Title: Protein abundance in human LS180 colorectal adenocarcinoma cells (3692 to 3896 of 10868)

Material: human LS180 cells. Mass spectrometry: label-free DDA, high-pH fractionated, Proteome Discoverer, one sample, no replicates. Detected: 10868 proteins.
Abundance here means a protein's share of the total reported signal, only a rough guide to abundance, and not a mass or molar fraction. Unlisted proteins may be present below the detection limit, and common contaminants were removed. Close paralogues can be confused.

3692. GCA [P28676] [32 ppm]
3693. PLEKHA2 [Q9HB19] [32 ppm]
3694. ZFP36L2 [P47974] [32 ppm]
3695. RTN4IP1 [Q8WWV3] [32 ppm]
3696. PRAG1 [Q86YV5] [32 ppm]
3697. HDAC3 [O15379] [31 ppm]
3698. NDUFA3 [O95167] [31 ppm]
3699. TSC22D1 [Q15714] [31 ppm]
3700. ISOC2 [Q96AB3] [31 ppm]
3701. ARRDC1 [Q8N5I2] [31 ppm]
3702. AKT1S1 [Q96B36] [31 ppm]
3703. FRG1 [Q14331] [31 ppm]
3704. FXN [Q16595] [31 ppm]
3705. TIA1 [P31483] [31 ppm]
3706. CASP1 [P29466] [31 ppm]
3707. ERLEC1 [Q96DZ1] [31 ppm]
3708. KPNA6 [O60684] [31 ppm]
3709. BRD1 [O95696] [31 ppm]
3710. TRIM5 [Q9C035] [31 ppm]
3711. SLC30A7 [Q8NEW0] [31 ppm]
3712. RABGGTB [P53611] [31 ppm]
3713. RAI14 [Q9P0K7] [31 ppm]
3714. MGMT [P16455] [31 ppm]
3715. ARHGEF40 [Q8TER5] [31 ppm]
3716. STBD1 [O95210] [31 ppm]
3717. RDH14 [Q9HBH5] [31 ppm]
3718. OVCA2 [Q8WZ82] [31 ppm]
3719. TBCC [Q15814] [31 ppm]
3720. ACTR10 [Q9NZ32] [31 ppm]
3721. RABGEF1 [Q9UJ41] [31 ppm]
3722. UQCRFS1 [P47985] [31 ppm]
3723. SRSF4 [Q08170] [31 ppm]
3724. COX7C [P15954] [31 ppm]
3725. CERS6 [Q6ZMG9] [31 ppm]
3726. MRTFB [Q9ULH7] [31 ppm]
3727. ABCB1 [P08183] [31 ppm]
3728. PPP6R2 [O75170] [31 ppm]
3729. RABEP1 [Q15276] [31 ppm]
3730. CHD2 [O14647] [31 ppm]
3731. VGLL4 [Q14135] [31 ppm]
3732. ADAM15 [Q13444] [31 ppm]
3733. UBP1 [Q9NZI7] [31 ppm]
3734. DUS2 [Q9NX74] [31 ppm]
3735. ZBTB7A [O95365] [31 ppm]
3736. WDR55 [Q9H6Y2] [31 ppm]
3737. SMARCD1 [Q96GM5] [31 ppm]
3738. ADAP1 [O75689] [31 ppm]
3739. POLR3D [P05423] [31 ppm]
3740. NFYC [Q13952] [31 ppm]
3741. PINX1 [Q96BK5] [31 ppm]
3742. METTL1 [Q9UBP6] [31 ppm]
3743. UCHL1 [P09936] [31 ppm]
3744. ARHGEF18 [Q6ZSZ5] [31 ppm]
3745. MLYCD [O95822] [31 ppm]
3746. MICAL2 [O94851] [31 ppm]
3747. GOLPH3 [Q9H4A6] [31 ppm]
3748. RHOT1 [Q8IXI2] [31 ppm]
3749. CHMP1B [Q7LBR1] [31 ppm]
3750. SYNJ2BP [P57105] [31 ppm]
3751. COMMD3 [Q9UBI1] [30 ppm]
3752. KRI1 [Q8N9T8] [30 ppm]
3753. INTS6 [Q9UL03] [30 ppm]
3754. ZNF106 [Q9H2Y7] [30 ppm]
3755. FGD4 [Q96M96] [30 ppm]
3756. NVL [O15381] [30 ppm]
3757. MANBA [O00462] [30 ppm]
3758. HEATR5A [Q86XA9] [30 ppm]
3759. PDPK1 [O15530] [30 ppm]
3760. CCDC137 [Q6PK04] [30 ppm]
3761. DIPK2A [Q8NDZ4] [30 ppm]
3762. UBR7 [Q8N806] [30 ppm]
3763. FHIP1B [Q8N612] [30 ppm]
3764. USP16 [Q9Y5T5] [30 ppm]
3765. GATB [O75879] [30 ppm]
3766. CLEC16A [Q2KHT3] [30 ppm]
3767. SPRYD7 [Q5W111] [30 ppm]
3768. BRD9 [Q9H8M2] [30 ppm]
3769. NSUN4 [Q96CB9] [30 ppm]
3770. JPH1 [Q9HDC5] [30 ppm]
3771. PSTPIP2 [Q9H939] [30 ppm]
3772. AKT1 [P31749] [30 ppm]
3773. DDHD1 [Q8NEL9] [30 ppm]
3774. SCARB1 [Q8WTV0] [30 ppm]
3775. STAM [Q92783] [30 ppm]
3776. RAB40C [Q96S21] [30 ppm]
3777. UBR1 [Q8IWV7] [30 ppm]
3778. SIPA1L3 [O60292] [30 ppm]
3779. GPATCH8 [Q9UKJ3] [30 ppm]
3780. CYBA [P13498] [30 ppm]
3781. INTS4 [Q96HW7] [30 ppm]
3782. PYGL [P06737] [30 ppm]
3783. MTMR10 [Q9NXD2] [30 ppm]
3784. SH3PXD2B [A1X283] [30 ppm]
3785. NEDD1 [Q8NHV4] [30 ppm]
3786. BACC1 [Q8IXM2] [30 ppm]
3787. RABEP2 [Q9H5N1] [30 ppm]
3788. INTS10 [Q9NVR2] [30 ppm]
3789. COMMD9 [Q9P000] [30 ppm]
3790. VIPAS39 [Q9H9C1] [30 ppm]
3791. LCMT1 [Q9UIC8] [30 ppm]
3792. HSF1 [Q00613] [30 ppm]
3793. BRD7 [Q9NPI1] [30 ppm]
3794. CREBBP [Q92793] [30 ppm]
3795. DLGAP5 [Q15398] [30 ppm]
3796. EPN1 [Q9Y6I3] [30 ppm]
3797. DNAJC25 [Q9H1X3] [30 ppm]
3798. GNAQ [P50148] [30 ppm]
3799. PSRC1 [Q6PGN9] [30 ppm]
3800. PSMG3 [Q9BT73] [30 ppm]
3801. TBC1D22A [Q8WUA7] [30 ppm]
3802. NKTR [P30414] [30 ppm]
3803. PTGR3 [Q8N4Q0] [30 ppm]
3804. ATXN3 [P54252] [30 ppm]
3805. SPTY2D1 [Q68D10] [30 ppm]
3806. ELOA [Q14241] [30 ppm]
3807. CBX1 [P83916] [30 ppm]
3808. CIP2A [Q8TCG1] [30 ppm]
3809. FARP2 [O94887] [30 ppm]
3810. RPE [Q96AT9] [30 ppm]
3811. ACSF3 [Q4G176] [29 ppm]
3812. MTR [Q99707] [29 ppm]
3813. ABCB8 [Q9NUT2] [29 ppm]
3814. ATE1 [O95260] [29 ppm]
3815. FAM169A [Q9Y6X4] [29 ppm]
3816. ARMC10 [Q8N2F6] [29 ppm]
3817. KAT7 [O95251] [29 ppm]
3818. TYW3 [Q6IPR3] [29 ppm]
3819. PLEKHG3 [A1L390] [29 ppm]
3820. AGAP1 [Q9UPQ3] [29 ppm]
3821. CEP250 [Q9BV73] [29 ppm]
3822. CHEK2 [O96017] [29 ppm]
3823. SRPK2 [P78362] [29 ppm]
3824. AAR2 [Q9Y312] [29 ppm]
3825. RNF31 [Q96EP0] [29 ppm]
3826. PPP1CC [P36873] [29 ppm]
3827. LRRC57 [Q8N9N7] [29 ppm]
3828. ANO1 [Q5XXA6] [29 ppm]
3829. ADO [Q96SZ5] [29 ppm]
3830. MRPL53 [Q96EL3] [29 ppm]
3831. SUPT4H1 [P63272] [29 ppm]
3832. APPL2 [Q8NEU8] [29 ppm]
3833. ARAF [P10398] [29 ppm]
3834. CLN6 [Q9NWW5] [29 ppm]
3835. EIF2B2 [P49770] [29 ppm]
3836. CTSH [P09668] [29 ppm]
3837. FANCD2 [Q9BXW9] [29 ppm]
3838. HMG20A [Q9NP66] [29 ppm]
3839. MOCS3 [O95396] [29 ppm]
3840. PARS2 [Q7L3T8] [29 ppm]
3841. TUBB3 [Q13509] [29 ppm]
3842. CHMP2A [O43633] [29 ppm]
3843. AGTRAP [Q6RW13] [29 ppm]
3844. TUBB2B [Q9BVA1] [29 ppm]
3845. NFIC [P08651] [29 ppm]
3846. ERCC3 [P19447] [29 ppm]
3847. KRAS [P01116] [29 ppm]
3848. DECR2 [Q9NUI1] [29 ppm]
3849. IFI30 [P13284] [29 ppm]
3850. MRPL32 [Q9BYC8] [29 ppm]
3851. SERF2 [P84101] [29 ppm]
3852. NDUFB6 [O95139] [29 ppm]
3853. ARHGAP29 [Q52LW3] [29 ppm]
3854. SCFD2 [Q8WU76] [29 ppm]
3855. CTNND1 [O60716] [29 ppm]
3856. PSME3IP1 [Q9GZU8] [29 ppm]
3857. AHCYL2 [Q96HN2] [29 ppm]
3858. ETV6 [P41212] [29 ppm]
3859. SCRN2 [Q96FV2] [29 ppm]
3860. COG6 [Q9Y2V7] [29 ppm]
3861. FBP1 [P09467] [29 ppm]
3862. ARMCX3 [Q9UH62] [28 ppm]
3863. CLDN3 [O15551] [28 ppm]
3864. RSL24D1 [Q9UHA3] [28 ppm]
3865. RAP1A [P62834] [28 ppm]
3866. SDHC [Q99643] [28 ppm]
3867. PTPN13 [Q12923] [28 ppm]
3868. KIDINS220 [Q9ULH0] [28 ppm]
3869. TRUB1 [Q8WWH5] [28 ppm]
3870. SNUPN [O95149] [28 ppm]
3871. MED24 [O75448] [28 ppm]
3872. YTHDF3 [Q7Z739] [28 ppm]
3873. CA12 [O43570] [28 ppm]
3874. ESRP2 [Q9H6T0] [28 ppm]
3875. TAF4 [O00268] [28 ppm]
3876. CHMP3 [Q9Y3E7] [28 ppm]
3877. MMAA [Q8IVH4] [28 ppm]
3878. MTO1 [Q9Y2Z2] [28 ppm]
3879. ARVCF [O00192] [28 ppm]
3880. CDYL [Q9Y232] [28 ppm]
3881. NLRP2 [Q9NX02] [28 ppm]
3882. KIF22 [Q14807] [28 ppm]
3883. SRA1 [Q9HD15] [28 ppm]
3884. GDAP1 [Q8TB36] [28 ppm]
3885. KATNB1 [Q9BVA0] [28 ppm]
3886. SDCBP2 [Q9H190] [28 ppm]
3887. SLC5A6 [Q9Y289] [28 ppm]
3888. AKAP8L [Q9ULX6] [28 ppm]
3889. KIF14 [Q15058] [28 ppm]
3890. POLG [P54098] [28 ppm]
3891. SKIC3 [Q6PGP7] [28 ppm]
3892. ODR4 [Q5SWX8] [28 ppm]
3893. MYO10 [Q9HD67] [28 ppm]
3894. CFAP20 [Q9Y6A4] [28 ppm]
3895. DBN1 [Q16643] [28 ppm]
3896. CLIP4 [Q8N3C7] [28 ppm]